# Fam25a Protein FAM25A, Mus musculus

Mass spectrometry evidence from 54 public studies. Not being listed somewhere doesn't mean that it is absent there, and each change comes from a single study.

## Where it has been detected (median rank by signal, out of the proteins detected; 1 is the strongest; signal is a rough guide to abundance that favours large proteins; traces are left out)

• saliva [#240 of 2700 (1 study)]
• skin [#500 of 2600 (4 studies, 370 to 1600)]
• forepaw [#730 of 3500 (1 study)]
• pluripotent stem cells [#1100 of 7000 (1 study)]
• back skin [#860 of 3600 (1 study)]
• hepatoma cells [#2100 of 8600 (1 study)]
• embryonic stem cells [#1800 of 5300 (15 studies, middle half 1300 to 2200)]
• stomach [#2400 of 8000 (2 studies, 1700 to 3100)]
• hepatocytes [#2600 of 5800 (2 studies, 980 to 4100)]
• liver [#2700 of 6000 (23 studies, middle half 1900 to 4000)]
• sublingual gland [#2700 of 3900 (1 study)]
• kidney [#4200 of 8600 (2 studies, 1200 to 7200)]
• CGR8 cells [#4200 of 6000 (1 study)]

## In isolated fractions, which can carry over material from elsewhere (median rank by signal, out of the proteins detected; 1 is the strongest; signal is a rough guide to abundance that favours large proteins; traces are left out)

• dental epithelium, nucleus [#370 of 2000 (1 study)]

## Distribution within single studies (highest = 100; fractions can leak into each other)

• liver 100, kidney 42, brain 25

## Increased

• single pre-implantation mouse embryos; FOXO inhibitor vs none, both under mTOR inhibitor for 2 days: 1.6× (n=5)
• single pre-implantation mouse embryos; FOXO inhibitor vs none, both under mTOR inhibitor for 5 days: 4.4× (n=4)
• 46C mouse embryonic stem cells; 2i + LIF medium vs serum + LIF medium: 2.2× (n=2)
• mouse CCE embryonic stem cells; Lsd1 knockout vs wild type: 1.6× (n=4)
• livers of adult female mice after 24 h fasting; hepatocyte Tsc1 knockout with RagA GTP vs wild type: 1.9× (n=4)
• liver of adult male CD2F1 mice; C26 tumour-bearing cachexia vs PBS control, both vehicle-treated: 1.6× (n=4)
• liver of mice; partial hepatectomy vs control: 2× (n=7)

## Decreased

• single pre-implantation mouse embryos; mTOR inhibitor (5 days) vs normal E4.5: 4.4× (n=4)
• mouse embryonic stem cells (E14TG2a) differentiated towards epiblast-like cells; 48 h of epiblast-like cell induction vs untreated: 4.3× (n=4)
• mouse embryonic stem cells (E14TG2a) differentiated towards epiblast-like cells; 72 h of epiblast-like cell induction vs untreated: 36× (n=4)
• mouse E14Tg2a embryonic stem cells; serum/LIF steady state vs 2iL ground state: 6.7× (n=3)
• mouse E14Tg2a embryonic stem cells; 2iL to serum/LIF for 1 day vs 2iL: 3.9× (n=3)
• epiblast-like cells differentiated for 48 h from mouse J1 embryonic stem cells vs naive mouse J1 embryonic stem cells cultured in 2i/LIF; epiblast-like cells (48 h differentiation) vs naive embryonic stem cells, both wild type: 4× (n=3)
• mouse embryonic stem cell-derived gastruloids; 48 h vs 0 h: 1.6× (n=3)
• mouse embryonic stem cell-derived gastruloids; 72 h vs 0 h: 2.4× (n=3)
• mouse embryonic stem cell-derived gastruloids; 96 h vs 0 h: quantified only in 0 h (n=3)
• mouse embryonic stem cell-derived gastruloids; 120 h vs 0 h: quantified only in 0 h (n=3)
• liver of mice; CDAHFD vs regular chow: 2.1× (n=6)
• liver of male C57BL/6 mice; NPLC0393 vs no NPLC0393, both with CCl4: 1.7× (n=3)
• livers of adult female mice after 24 h fasting; hepatocyte Tsc1 knockout vs wild type: 1.8× (n=4)
• primary hepatocytes isolated from liver of adult male C57BL/6NTac mice and 2D-cultured vs liver of adult male C57BL/6NTac mice; 24 h 2D culture of primary hepatocytes vs whole liver: 4.7× (n=8)
• back skin of adult mice; imiquimod with vehicle gel vs vehicle gel only: 1.5× (n=6)

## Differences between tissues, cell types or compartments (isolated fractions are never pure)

• Mus musculus; liver vs brain: 4× higher (n=2)